Title: Bordetella pertussis BP0334 (Exported protein)

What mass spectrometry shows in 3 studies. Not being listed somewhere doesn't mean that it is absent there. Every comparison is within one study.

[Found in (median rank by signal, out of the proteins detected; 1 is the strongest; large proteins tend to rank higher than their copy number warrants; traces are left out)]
• cultured cells [no. 1100 of 1900 (2 studies, 630 to 1500)]

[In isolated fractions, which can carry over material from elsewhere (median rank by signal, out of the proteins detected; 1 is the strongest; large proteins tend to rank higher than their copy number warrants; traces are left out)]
• cultured cells, culture medium [no. 170 of 710 (1 study)]

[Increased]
• Bordetella pertussis Tohama I cultured in Steiner-Scholte medium; hfq deletion vs wild type, both in iron-replete medium: 2.9x (n=4)
• Bordetella pertussis Tohama I cultured in Steiner-Scholte medium; hfq deletion vs wild type, both in iron-depleted medium: quantified only in hfq mutant iron-depleted (n=4)
• Bordetella pertussis Tohama I bacterial cells grown in Stainer-Scholte medium; JN1 rplN 5'-UTR mutant vs wild type: 2x (n=3)
• TCA-precipitated culture supernatant of Bordetella pertussis Tohama I grown in Stainer-Scholte medium; JN1 rplN 5'-UTR mutant vs wild type: 1.8x (n=3)

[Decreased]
• Bordetella pertussis Tohama I cultured in Steiner-Scholte medium; iron-depleted vs iron-replete medium, wild type: quantified only in WT iron-replete (n=4)
• Bordetella pertussis Tohama I cultured in Steiner-Scholte medium; iron-depleted vs iron-replete medium, hfq mutant: 1.7x (n=4)